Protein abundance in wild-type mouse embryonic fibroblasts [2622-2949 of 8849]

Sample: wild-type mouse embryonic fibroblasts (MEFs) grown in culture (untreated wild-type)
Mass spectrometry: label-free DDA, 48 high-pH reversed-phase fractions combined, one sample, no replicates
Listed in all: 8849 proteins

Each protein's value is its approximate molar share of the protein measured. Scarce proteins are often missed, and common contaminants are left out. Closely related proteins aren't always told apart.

Drap1 (Dr1-associated corepressor) [Q9D6N5]: 33 ppm; Fuca1 (Tissue alpha-L-fucosidase) [Q99LJ1]: 33 ppm; Micu2 (Calcium uptake protein 2, mitochondrial) [Q8CD10]: 33 ppm; Aldh4a1 (Delta-1-pyrroline-5-carboxylate dehydrogenase, mitochondrial) [Q8CHT0]: 33 ppm; Cdc34 (Ubiquitin-conjugating enzyme E2 R1) [Q8CFI2]: 33 ppm; Cfap20 (Cilia- and flagella-associated protein 20) [Q8BTU1]: 33 ppm; Golm2 (Protein GOLM2) [Q6P2L7]: 33 ppm; Mrpl57 (Large ribosomal subunit protein mL63) [Q9CQF8]: 33 ppm; Epb41l3 (Band 4.1-like protein 3) [Q9WV92]: 33 ppm; Palm (Paralemmin-1) [Q9Z0P4]: 33 ppm; Trappc6b (Trafficking protein particle complex subunit 6B) [Q9D289]: 33 ppm; Tor1a (Torsin-1A) [Q9ER39]: 33 ppm; Abcc1 (Multidrug resistance-associated protein 1) [O35379]: 33 ppm; Lmcd1 (LIM and cysteine-rich domains protein 1) [Q8VEE1]: 33 ppm; Mrpl9 (Large ribosomal subunit protein bL9m) [Q99N94]: 33 ppm; Lancl1 (Glutathione S-transferase LANCL1) [O89112]: 33 ppm; Dimt1 (Dimethyladenosine transferase) [Q9D0D4]: 33 ppm; Nudt3 (Diphosphoinositol polyphosphate phosphohydrolase 1) [Q9JI46]: 33 ppm; Txndc15 (Thioredoxin domain-containing protein 15) [Q6P6J9]: 33 ppm; Pygl (Glycogen phosphorylase, liver form) [Q9ET01]: 33 ppm; Las1l (Ribosomal biogenesis protein LAS1L) [A2BE28]: 33 ppm; Steap3 (Metalloreductase STEAP3) [Q8CI59]: 32 ppm; Ube2r2 (Ubiquitin-conjugating enzyme E2 R2) [Q6ZWZ2]: 32 ppm; Utp11 (Probable U3 small nucleolar RNA-associated protein 11) [Q9CZJ1]: 32 ppm; Sod3 (Extracellular superoxide dismutase [Cu-Zn]) [O09164]: 32 ppm; Seh1l (Nucleoporin SEH1) [Q8R2U0]: 32 ppm; Ube2s (Ubiquitin-conjugating enzyme E2 S) [Q921J4]: 32 ppm; Fcf1 (rRNA-processing protein FCF1 homolog) [Q9CTH6]: 32 ppm.
Bet1l (BET1-like protein) [O35153]: 32 ppm; Arhgap42 (Rho GTPase-activating protein 42) [B2RQE8]: 32 ppm; Psmb8 (Proteasome subunit beta type-8) [P28063]: 32 ppm; Cept1 (Choline/ethanolaminephosphotransferase 1) [Q8BGS7]: 32 ppm; Dysf (Dysferlin) [Q9ESD7]: 32 ppm; Pltp (Phospholipid transfer protein) [P55065]: 32 ppm; Fut11 (GDP-fucose protein O-fucosyltransferase 4) [Q8BHC9]: 32 ppm; Dcxr (L-xylulose reductase) [Q91X52]: 32 ppm; Luc7l3 (Luc7-like protein 3) [Q5SUF2]: 32 ppm; Pde12 (2',5'-phosphodiesterase 12) [Q3TIU4]: 32 ppm; Cluh (Clustered mitochondria protein homolog) [Q5SW19]: 32 ppm; Inhba (Inhibin beta A chain) [Q04998]: 32 ppm; Sorbs1 (Sorbin and SH3 domain-containing protein 1) [Q62417]: 32 ppm; Lrrc8c (Volume-regulated anion channel subunit LRRC8C) [Q8R502]: 32 ppm; Tm2d2 (TM2 domain-containing protein 2) [Q8R0I4]: 32 ppm; Dnase2 (Deoxyribonuclease-2-alpha) [P56542]: 32 ppm; Add1 (Alpha-adducin) [Q9QYC0]: 32 ppm; Lpcat3 (Lysophospholipid acyltransferase 5) [Q91V01]: 32 ppm; Pten (Phosphatidylinositol 3,4,5-trisphosphate 3-phosphatase and dual-specificity protein phosphatase PTEN) [O08586]: 32 ppm; Dab2 (Disabled homolog 2) [P98078]: 32 ppm; Eed (Polycomb protein EED) [Q921E6]: 32 ppm; Bag1 (BAG family molecular chaperone regulator 1) [Q60739]: 32 ppm; Usp39 (Ubiquitin carboxyl-terminal hydrolase 39) [Q3TIX9]: 32 ppm; Gpx4 (Phospholipid hydroperoxide glutathione peroxidase GPX4) [O70325]: 32 ppm; Huwe1 (E3 ubiquitin-protein ligase HUWE1) [Q7TMY8]: 32 ppm; Derl2 (Derlin-2) [Q8BNI4]: 32 ppm; Ptrh1 (Probable peptidyl-tRNA hydrolase) [Q8BW00]: 32 ppm; Pacsin3 (Protein kinase C and casein kinase II substrate protein 3) [Q99JB8]: 32 ppm.
Aida (Axin interactor, dorsalization-associated protein) [Q8C4Q6]: 32 ppm; Pip4k2c (Phosphatidylinositol 5-phosphate 4-kinase type-2 gamma) [Q91XU3]: 32 ppm; Ctps2 (CTP synthase 2) [P70303]: 32 ppm; Thoc1 (THO complex subunit 1) [Q8R3N6]: 32 ppm; Bud31 (Protein BUD31 homolog) [Q6PGH1]: 32 ppm; Cirbp (Cold-inducible RNA-binding protein) [P60824]: 32 ppm; Brox (BRO1 domain-containing protein BROX) [Q8K2Q7]: 32 ppm; Numbl (Numb-like protein) [O08919]: 32 ppm; Ripk1 (Receptor-interacting serine/threonine-protein kinase 1) [Q60855]: 32 ppm; Naa20 (N-alpha-acetyltransferase 20) [P61600]: 32 ppm; Mtnd5 (NADH-ubiquinone oxidoreductase chain 5) [P03921]: 32 ppm; Slc33a1 (Acetyl-coenzyme A transporter 1) [Q99J27]: 32 ppm; Erlin1 (Erlin-1) [Q91X78]: 32 ppm; Sav1 (Protein salvador homolog 1) [Q8VEB2]: 32 ppm; Smpd1 (Sphingomyelin phosphodiesterase) [Q04519]: 32 ppm; Dhx30 (ATP-dependent RNA helicase DHX30) [Q99PU8]: 32 ppm; Mrpl44 (Large ribosomal subunit protein mL44) [Q9CY73]: 32 ppm; Mrpl13 (Large ribosomal subunit protein uL13m) [Q9D1P0]: 32 ppm; Cacna2d1 (Voltage-dependent calcium channel subunit alpha-2/delta-1) [O08532]: 31 ppm; Psmg3 (Proteasome assembly chaperone 3) [Q9CZH3]: 31 ppm; Nmral1 (NmrA-like family domain-containing protein 1) [Q8K2T1]: 31 ppm; Abcf3 (ATP-binding cassette sub-family F member 3) [Q8K268]: 31 ppm; Snx18 (Sorting nexin-18) [Q91ZR2]: 31 ppm; Akr1c18/Akr1c21 (Aldo-keto reductase family 1 member C18) [Q8K023]: 31 ppm; Golga7 (Golgin subfamily A member 7) [Q91W53]: 31 ppm; Rhot1 (Mitochondrial Rho GTPase 1) [Q8BG51]: 31 ppm; Aco1 (Cytoplasmic aconitate hydratase) [P28271]: 31 ppm; Renbp (N-acylglucosamine 2-epimerase) [P82343]: 31 ppm.
Pcid2 (PCI domain-containing protein 2) [Q8BFV2]: 31 ppm; Supv3l1 (ATP-dependent RNA helicase SUPV3L1, mitochondrial) [Q80YD1]: 31 ppm; Dnaja3 (DnaJ homolog subfamily A member 3, mitochondrial) [Q99M87]: 31 ppm; Ccdc6 (Coiled-coil domain-containing protein 6) [D3YZP9]: 31 ppm; Spryd4 (SPRY domain-containing protein 4) [Q91WK1]: 31 ppm; Ern1 (Serine/threonine-protein kinase/endoribonuclease IRE1) [Q9EQY0]: 31 ppm; Shfl (Shiftless antiviral inhibitor of ribosomal frameshifting protein homolog) [Q8CAK3]: 31 ppm; Jagn1 (Protein jagunal homolog 1) [Q5XKN4]: 31 ppm; Uck2 (Uridine-cytidine kinase 2) [Q99PM9]: 31 ppm; Snap47 (Synaptosomal-associated protein 47) [Q8R570]: 31 ppm; Nub1 (NEDD8 ultimate buster 1) [P54729]: 31 ppm; Gatad2b (Transcriptional repressor p66-beta) [Q8VHR5]: 31 ppm; Nfyb (Nuclear transcription factor Y subunit beta) [P63139]: 31 ppm; Cks1b (Cyclin-dependent kinases regulatory subunit 1) [P61025]: 31 ppm; Psph (Phosphoserine phosphatase) [Q99LS3]: 31 ppm; Aoc3 (Amine oxidase [copper-containing] 3) [O70423]: 31 ppm; Tnfrsf10b (Tumor necrosis factor receptor superfamily member 10B) [Q9QZM4]: 31 ppm; Lsm1 (U6 snRNA-associated Sm-like protein LSm1) [Q8VC85]: 31 ppm; Cmtm6 (CKLF-like MARVEL transmembrane domain-containing protein 6) [Q9CZ69]: 31 ppm; Faim (Fas apoptotic inhibitory molecule 1) [Q9WUD8]: 31 ppm; Lztfl1 (Leucine zipper transcription factor-like protein 1) [Q9JHQ5]: 31 ppm; Scyl1 (N-terminal kinase-like protein) [Q9EQC5]: 31 ppm; Ppp2r5e (Serine/threonine-protein phosphatase 2A 56 kDa regulatory subunit epsilon isoform) [Q61151]: 31 ppm; Casp8 (Caspase-8) [O89110]: 31 ppm; F10 (Coagulation factor X) [O88947]: 31 ppm; Ube2o ((E3-independent) E2 ubiquitin-conjugating enzyme UBE2O) [Q6ZPJ3]: 31 ppm; Npc1 (NPC intracellular cholesterol transporter 1) [O35604]: 31 ppm; Cpsf2 (Cleavage and polyadenylation specificity factor subunit 2) [O35218]: 31 ppm.
Dapk3 (Death-associated protein kinase 3) [O54784]: 31 ppm; Spns1 (Protein spinster homolog 1) [Q8R0G7]: 30 ppm; Dcp1a (mRNA-decapping enzyme 1A) [Q91YD3]: 30 ppm; Pmvk (Phosphomevalonate kinase) [Q9D1G2]: 30 ppm; Synpo (Synaptopodin) [Q8CC35]: 30 ppm; Slc44a1 (Choline transporter-like protein 1) [Q6X893]: 30 ppm; Rcl1 (RNA 3'-terminal phosphate cyclase-like protein) [Q9JJT0]: 30 ppm; Adgre1 (Adhesion G protein-coupled receptor E1) [Q61549]: 30 ppm; Arfgap2 (ADP-ribosylation factor GTPase-activating protein 2) [Q99K28]: 30 ppm; Mphosph10 (U3 small nucleolar ribonucleoprotein protein MPP10) [Q810V0]: 30 ppm; Slc35b2 (Adenosine 3'-phospho 5'-phosphosulfate transporter 1) [Q91ZN5]: 30 ppm; Krr1 (KRR1 small subunit processome component homolog) [Q8BGA5]: 30 ppm; Arpin (Arpin) [Q9D0A3]: 30 ppm; Mrpl22 (Large ribosomal subunit protein uL22m) [Q8BU88]: 30 ppm; Cbx1 (Chromobox protein homolog 1) [P83917]: 30 ppm; Ptgs1 (Prostaglandin G/H synthase 1) [P22437]: 30 ppm; Fam91a1 (Protein FAM91A1) [Q3UVG3]: 30 ppm; Mrpl39 (Large ribosomal subunit protein mL39) [Q9JKF7]: 30 ppm; Pwp2 (Periodic tryptophan protein 2 homolog) [Q8BU03]: 30 ppm; Ddx27 (Probable ATP-dependent RNA helicase DDX27) [Q921N6]: 30 ppm; Noc2l (Nucleolar complex protein 2 homolog) [Q9WV70]: 30 ppm; Tfam (Transcription factor A, mitochondrial) [P40630]: 30 ppm; Ppt2 (Lysosomal thioesterase PPT2) [O35448]: 30 ppm; Gabarap (Gamma-aminobutyric acid receptor-associated protein) [Q9DCD6]: 30 ppm; Ppp1r18 (Phostensin) [Q8BQ30]: 30 ppm; Nudcd1 (NudC domain-containing protein 1) [Q6PIP5]: 30 ppm; Mrps12 (Small ribosomal subunit protein uS12m) [O35680]: 30 ppm; Mrps2 (Small ribosomal subunit protein uS2m) [Q924T2]: 30 ppm.
Pex5 (Peroxisomal targeting signal 1 receptor) [O09012]: 30 ppm; Gamt (Guanidinoacetate N-methyltransferase) [O35969]: 30 ppm; Dnajc19 (Mitochondrial import inner membrane translocase subunit TIM14) [Q9CQV7]: 30 ppm; Fosl1 (Fos-related antigen 1) [P48755]: 30 ppm; Sema7a (Semaphorin-7A) [Q9QUR8]: 30 ppm; Rpp30 (Ribonuclease P protein subunit p30) [O88796]: 30 ppm; Ube2e3 (Ubiquitin-conjugating enzyme E2 E3) [P52483]: 30 ppm; Zmat2 (Zinc finger matrin-type protein 2) [Q9CPW7]: 30 ppm; Utp15 (U3 small nucleolar RNA-associated protein 15 homolog) [Q8C7V3]: 30 ppm; Dnajb6 (DnaJ homolog subfamily B member 6) [O54946]: 30 ppm; Jmjd6 (Bifunctional arginine demethylase and lysyl-hydroxylase JMJD6) [Q9ERI5]: 29 ppm; Mrpl43 (Large ribosomal subunit protein mL43) [Q99N89]: 29 ppm; Mrps6 (Small ribosomal subunit protein bS6m) [P58064]: 29 ppm; Mt1 (Metallothionein-1) [P02802]: 29 ppm; Adam10 (Disintegrin and metalloproteinase domain-containing protein 10) [O35598]: 29 ppm; Fam114a2 (Protein FAM114A2) [Q8VE88]: 29 ppm; Mocs3 (Adenylyltransferase and sulfurtransferase MOCS3) [A2BDX3]: 29 ppm; Gpaa1 (GPI-anchor transamidase component GPAA1) [Q9WTK3]: 29 ppm; Atg5 (Autophagy protein 5) [Q99J83]: 29 ppm; Mrpl50 (Large ribosomal subunit protein mL50) [Q8VDT9]: 29 ppm; Sdc4 (Syndecan-4) [O35988]: 29 ppm; Rab3gap2 (Rab3 GTPase-activating protein non-catalytic subunit) [Q8BMG7]: 29 ppm; Emc4 (ER membrane protein complex subunit 4) [Q9CZX9]: 29 ppm; Grsf1 (G-rich sequence factor 1) [Q8C5Q4]: 29 ppm; Atp6v1f (V-type proton ATPase subunit F) [Q9D1K2]: 29 ppm; Apmap (Adipocyte plasma membrane-associated protein) [Q9D7N9]: 29 ppm; Bola1 (BolA-like protein 1) [Q9D8S9]: 29 ppm; Kifbp (KIF-binding protein) [Q6ZPU9]: 29 ppm.
Gna13 (Guanine nucleotide-binding protein subunit alpha-13) [P27601]: 29 ppm; Wdhd1 (WD repeat and HMG-box DNA-binding protein 1) [P59328]: 29 ppm; Ctnnbl1 (Beta-catenin-like protein 1) [Q9CWL8]: 29 ppm; Slc29a1 (Equilibrative nucleoside transporter 1) [Q9JIM1]: 29 ppm; Mdp1 (Magnesium-dependent phosphatase 1) [Q9D967]: 29 ppm; Commd6 (COMM domain-containing protein 6) [Q3V4B5]: 29 ppm; Myo1b (Unconventional myosin-Ib) [P46735]: 29 ppm; Mcat (Malonyl-CoA-acyl carrier protein transacylase, mitochondrial) [Q8R3F5]: 29 ppm; Arhgef7 (Rho guanine nucleotide exchange factor 7) [Q9ES28]: 29 ppm; Eif2b4 (Translation initiation factor eIF2B subunit delta) [Q61749]: 29 ppm; Gcsh (Glycine cleavage system H protein, mitochondrial) [Q91WK5]: 29 ppm; Nfkb2 (Nuclear factor NF-kappa-B p100 subunit) [Q9WTK5]: 29 ppm; Anapc4 (Anaphase-promoting complex subunit 4) [Q91W96]: 29 ppm; Rbm12 (RNA-binding protein 12) [Q8R4X3]: 29 ppm; Nmd3 (60S ribosomal export protein NMD3) [Q99L48]: 29 ppm; Spryd7 (SPRY domain-containing protein 7) [Q3TFQ1]: 29 ppm; Map7d1 (MAP7 domain-containing protein 1) [A2AJI0]: 29 ppm; Slc1a3 (Excitatory amino acid transporter 1) [P56564]: 29 ppm; Naa25 (N-alpha-acetyltransferase 25, NatB auxiliary subunit) [Q8BWZ3]: 29 ppm; Ikbkg (NF-kappa-B essential modulator) [O88522]: 29 ppm; Plcb3 (1-phosphatidylinositol 4,5-bisphosphate phosphodiesterase beta-3) [P51432]: 29 ppm; Cops7b (COP9 signalosome complex subunit 7b) [Q8BV13]: 29 ppm; Erc1 (ELKS/Rab6-interacting/CAST family member 1) [Q99MI1]: 29 ppm; Chchd4 (Mitochondrial intermembrane space import and assembly protein 40) [Q8VEA4]: 29 ppm; Thoc5 (THO complex subunit 5 homolog) [Q8BKT7]: 29 ppm; Q8C3W1 (Uncharacterized protein C1orf198 homolog): 29 ppm; Trappc2l (Trafficking protein particle complex subunit 2-like protein) [Q9JME7]: 29 ppm; Zfr (Zinc finger RNA-binding protein) [O88532]: 29 ppm.
Bcat1 (Branched-chain-amino-acid aminotransferase, cytosolic) [P24288]: 29 ppm; Minpp1 (Multiple inositol polyphosphate phosphatase 1) [Q9Z2L6]: 29 ppm; Pno1 (RNA-binding protein PNO1) [Q9CPS7]: 29 ppm; Mrps31 (Small ribosomal subunit protein mS31) [Q61733]: 29 ppm; Rttn (Rotatin) [Q8R4Y8]: 28 ppm; Ipo11 (Importin-11) [Q8K2V6]: 28 ppm; Ttc39b (Tetratricopeptide repeat protein 39B) [Q8BYY4]: 28 ppm; Arln (Sarcoplasmic/endoplasmic reticulum calcium ATPase regulator ARLN) [Q99M08]: 28 ppm; Mrps18b (Small ribosomal subunit protein mS40) [Q99N84]: 28 ppm; Grem2 (Gremlin-2) [O88273]: 28 ppm; Bid (BH3-interacting domain death agonist) [P70444]: 28 ppm; Ube2b (Ubiquitin-conjugating enzyme E2 B) [P63147]: 28 ppm; Lrrc58 (Leucine-rich repeat-containing protein 58) [Q3UGP9]: 28 ppm; Oaf (Out at first protein homolog) [Q8QZR4]: 28 ppm; Gmpr2 (GMP reductase 2) [Q99L27]: 28 ppm; Bet1 (BET1 homolog) [O35623]: 28 ppm; Wdr46 (WD repeat-containing protein 46) [Q9Z0H1]: 28 ppm; Cd248 (Endosialin) [Q91V98]: 28 ppm; Mlst8 (Target of rapamycin complex subunit LST8) [Q9DCJ1]: 28 ppm; Shc1 (SHC-transforming protein 1) [P98083]: 28 ppm; Slc38a2 (Sodium-coupled neutral amino acid symporter 2) [Q8CFE6]: 28 ppm; Igf1r (Insulin-like growth factor 1 receptor) [Q60751]: 28 ppm; Mrpl46 (Large ribosomal subunit protein mL46) [Q9EQI8]: 28 ppm; Baz1b (Tyrosine-protein kinase BAZ1B) [Q9Z277]: 28 ppm; Hddc2 (5'-deoxynucleotidase HDDC2) [Q3SXD3]: 28 ppm; Lss (Lanosterol synthase) [Q8BLN5]: 28 ppm; Stat5a (Signal transducer and activator of transcription 5A) [P42230]: 28 ppm; Mrps9 (Small ribosomal subunit protein uS9m) [Q9D7N3]: 28 ppm.
Plpbp (Pyridoxal phosphate homeostasis protein) [Q9Z2Y8]: 28 ppm; Prpf40a (Pre-mRNA-processing factor 40 homolog A) [Q9R1C7]: 28 ppm; Thyn1 (Thymocyte nuclear protein 1) [Q91YJ3]: 28 ppm; Reep3 (Receptor expression-enhancing protein 3) [Q99KK1]: 28 ppm; Poldip3 (Polymerase delta-interacting protein 3) [Q8BG81]: 28 ppm; Bacc1 (BPTF-associated chromatin complex component 1) [Q9DCT6]: 28 ppm; H1-2 (Histone H1.2) [P15864]: 28 ppm; Eps15 (Epidermal growth factor receptor substrate 15) [P42567]: 28 ppm; Bnip3 (BCL2/adenovirus E1B 19 kDa protein-interacting protein 3) [O55003]: 28 ppm; Ncs1 (Neuronal calcium sensor 1) [Q8BNY6]: 28 ppm; Septin3 (Neuronal-specific septin-3) [Q9Z1S5]: 28 ppm; Mta1 (Metastasis-associated protein MTA1) [Q8K4B0]: 28 ppm; Polr2i (DNA-directed RNA polymerase II subunit RPB9) [P60898]: 28 ppm; Ubr4 (E3 ubiquitin-protein ligase UBR4) [A2AN08]: 28 ppm; Smad4 (Mothers against decapentaplegic homolog 4) [P97471]: 28 ppm; Pex19 (Peroxisomal biogenesis factor 19) [Q8VCI5]: 28 ppm; Cant1 (Soluble calcium-activated nucleotidase 1) [Q8VCF1]: 28 ppm; Ovca2 (Esterase OVCA2) [Q9D7E3]: 28 ppm; Ube2j1 (Ubiquitin-conjugating enzyme E2 J1) [Q9JJZ4]: 28 ppm; Snx17 (Sorting nexin-17) [Q8BVL3]: 28 ppm; Utp18 (U3 small nucleolar RNA-associated protein 18 homolog) [Q5SSI6]: 28 ppm; Polr1d (DNA-directed RNA polymerases I and III subunit RPAC2) [P97304]: 28 ppm; Vps52 (Vacuolar protein sorting-associated protein 52 homolog) [Q8C754]: 28 ppm; Znf593 (Zinc finger protein 593) [Q9DB42]: 28 ppm; Strn4 (Striatin-4) [P58404]: 28 ppm; Nadk2 (NAD kinase 2, mitochondrial) [Q8C5H8]: 28 ppm; Usp47 (Ubiquitin carboxyl-terminal hydrolase 47) [Q8BY87]: 28 ppm; Gnb4 (Guanine nucleotide-binding protein subunit beta-4) [P29387]: 28 ppm.
Nup88 (Nuclear pore complex protein Nup88) [Q8CEC0]: 27 ppm; Tor2a (Torsin-2A) [Q8R1J9]: 27 ppm; Ints3 (Integrator complex subunit 3) [Q7TPD0]: 27 ppm; Ifi204 (Interferon-activable protein 204) [P15092]: 27 ppm; Xpo5 (Exportin-5) [Q924C1]: 27 ppm; Rida (2-iminobutanoate/2-iminopropanoate deaminase) [P52760]: 27 ppm; Gstt1 (Glutathione S-transferase theta-1) [Q64471]: 27 ppm; Tulp3 (Tubby-related protein 3) [O88413]: 27 ppm; Angptl3 (Angiopoietin-related protein 3) [Q9R182]: 27 ppm; Stk3 (Serine/threonine-protein kinase 3) [Q9JI10]: 27 ppm; Dnal1 (Dynein axonemal light chain 1) [Q05A62]: 27 ppm; Pkdcc (Extracellular tyrosine-protein kinase PKDCC) [Q5RJI4]: 27 ppm; Lrrc8a (Volume-regulated anion channel subunit LRRC8A) [Q80WG5]: 27 ppm; Arhgap31 (Rho GTPase-activating protein 31) [A6X8Z5]: 27 ppm; Rbm28 (RNA-binding protein 28) [Q8CGC6]: 27 ppm; Fbll1 (RNA 2'-O-methyltransferase FBLL1) [Q80WS3]: 27 ppm; Golga5 (Golgin subfamily A member 5) [Q9QYE6]: 27 ppm; Yme1l1 (ATP-dependent zinc metalloprotease YME1L1) [O88967]: 27 ppm; Clcc1 (Chloride channel CLIC-like protein 1) [Q99LI2]: 27 ppm; Edc3 (Enhancer of mRNA-decapping protein 3) [Q8K2D3]: 27 ppm; Smarcd2 (SWI/SNF-related matrix-associated actin-dependent regulator of chromatin subfamily D member 2) [Q99JR8]: 27 ppm; H1-1 (Histone H1.1) [P43275]: 27 ppm; Thoc2 (THO complex subunit 2) [B1AZI6]: 27 ppm; Adam9 (Disintegrin and metalloproteinase domain-containing protein 9) [Q61072]: 27 ppm; Mboat7 (Membrane-bound acylglycerophosphatidylinositol O-acyltransferase MBOAT7) [Q8CHK3]: 27 ppm; Isy1 (Pre-mRNA-splicing factor ISY1 homolog) [Q69ZQ2]: 27 ppm; Nek9 (Serine/threonine-protein kinase Nek9) [Q8K1R7]: 27 ppm; Ankrd17 (Ankyrin repeat domain-containing protein 17) [Q99NH0]: 27 ppm.
Kdelr1 (ER lumen protein-retaining receptor 1) [Q99JH8]: 27 ppm; Supt4h1b/Supt4h1a (Transcription elongation factor SPT4-B) [Q9Z199]: 27 ppm; Cenpv (Centromere protein V) [Q9CXS4]: 27 ppm; Maged1 (Melanoma-associated antigen D1) [Q9QYH6]: 27 ppm; Mrps21 (Small ribosomal subunit protein bS21m) [P58059]: 27 ppm; Senp3 (Sentrin-specific protease 3) [Q9EP97]: 27 ppm; Mpst (3-mercaptopyruvate sulfurtransferase) [Q99J99]: 27 ppm; Zng1 (Zinc-regulated GTPase metalloprotein activator 1) [Q8VEH6]: 27 ppm; Fam177a1 (Protein FAM177A1) [Q8BR63]: 27 ppm; Spag7 (Sperm-associated antigen 7) [Q7TNE3]: 27 ppm; Pi4k2a (Phosphatidylinositol 4-kinase type 2-alpha) [Q2TBE6]: 27 ppm; Unc45a (Protein unc-45 homolog A) [Q99KD5]: 27 ppm; Cox20 (Cytochrome c oxidase assembly protein COX20, mitochondrial) [Q9D7J4]: 27 ppm; Emb (Embigin) [P21995]: 27 ppm; Rrp12 (RRP12-like protein) [Q6P5B0]: 27 ppm; Rasa3 (Ras GTPase-activating protein 3) [Q60790]: 27 ppm; Ppp6r3 (Serine/threonine-protein phosphatase 6 regulatory subunit 3) [Q922D4]: 27 ppm; Cd276 (CD276 antigen) [Q8VE98]: 27 ppm; Golga2 (Golgin subfamily A member 2) [Q921M4]: 27 ppm; Pum2 (Pumilio homolog 2) [Q80U58]: 27 ppm; Sdhd (Succinate dehydrogenase [ubiquinone] cytochrome b small subunit, mitochondrial) [Q9CXV1]: 27 ppm; Noc4l (Nucleolar complex protein 4 homolog) [Q8BHY2]: 27 ppm; Hspa4l (Heat shock 70 kDa protein 4L) [P48722]: 27 ppm; Exosc2 (Exosome complex component RRP4) [Q8VBV3]: 27 ppm; Csnk1d (Casein kinase I isoform delta) [Q9DC28]: 27 ppm; Tmem30a (Cell cycle control protein 50A) [Q8VEK0]: 27 ppm; Fads1 (Acyl-CoA (8-3)-desaturase) [Q920L1]: 27 ppm; Snap29 (Synaptosomal-associated protein 29) [Q9ERB0]: 27 ppm.
Gapvd1 (GTPase-activating protein and VPS9 domain-containing protein 1) [Q6PAR5]: 27 ppm; Ptcd3 (Small ribosomal subunit protein mS39) [Q14C51]: 27 ppm; Vac14 (Protein VAC14 homolog) [Q80WQ2]: 27 ppm; Ranbp10 (Ran-binding protein 10) [Q6VN19]: 27 ppm; Papss1 (Bifunctional 3'-phosphoadenosine 5'-phosphosulfate synthase 1) [Q60967]: 27 ppm; Srp19 (Signal recognition particle 19 kDa protein) [Q9D7A6]: 26 ppm; Acin1 (Apoptotic chromatin condensation inducer in the nucleus) [Q9JIX8]: 26 ppm; Arl15 (ADP-ribosylation factor-like protein 15) [Q8BGR6]: 26 ppm; Card19 (Caspase recruitment domain-containing protein 19) [Q9D1I2]: 26 ppm; Git1 (ARF GTPase-activating protein GIT1) [Q68FF6]: 26 ppm; Sirt2 (NAD-dependent protein deacetylase sirtuin-2) [Q8VDQ8]: 26 ppm; Serpinb1a (Leukocyte elastase inhibitor A) [Q9D154]: 26 ppm; Tm9sf1 (Transmembrane 9 superfamily member 1) [Q9DBU0]: 26 ppm; Trim32 (E3 ubiquitin-protein ligase TRIM32) [Q8CH72]: 26 ppm; Epb41l1 (Band 4.1-like protein 1) [Q9Z2H5]: 26 ppm; Timm10 (Mitochondrial import inner membrane translocase subunit Tim10) [P62073]: 26 ppm; Glrx2 (Glutaredoxin-2, mitochondrial) [Q923X4]: 26 ppm; Elovl1 (Very long chain fatty acid elongase 1) [Q9JLJ5]: 26 ppm; Ccdc102a (Coiled-coil domain-containing protein 102A) [Q3TMW1]: 26 ppm; Elp3 (Elongator complex protein 3) [Q9CZX0]: 26 ppm.